**PF3D7_1217900 PPPDE peptidase domain-containing protein, putative, Plasmodium falciparum**

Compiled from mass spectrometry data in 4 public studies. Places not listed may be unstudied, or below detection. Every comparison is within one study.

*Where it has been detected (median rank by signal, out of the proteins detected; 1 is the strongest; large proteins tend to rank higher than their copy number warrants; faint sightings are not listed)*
- stage V gametocytes	#610 of 2300 (1 study)
- cultured cells	#960 of 3800 (2 studies, 540 to 1400)
- asexual blood stage (Plasmodium falciparum with Homo sapiens)	#1700 of 5900 (1 study)
- gametocytes	#2400 of 4300 (1 study)